Transcription initiation factor IIB (GTF2B) in Bos taurus

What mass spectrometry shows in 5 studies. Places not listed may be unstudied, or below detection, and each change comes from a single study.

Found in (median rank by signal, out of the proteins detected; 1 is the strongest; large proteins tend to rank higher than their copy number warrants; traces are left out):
* 8-12 cell embryo — #500 of 1600 (1 study)
* MDBK cells (Bos taurus with Caprine alphaherpesvirus 1) — #810 of 3100 (1 study)
* 4-6 cell embryo — #590 of 1600 (1 study)
* embryo — #890 of 1700 (1 study)
* MDBK cells — #1300 of 3100 (1 study)
* myoblasts — #2700 of 4800 (1 study)
* testis — #2800 of 4400 (1 study)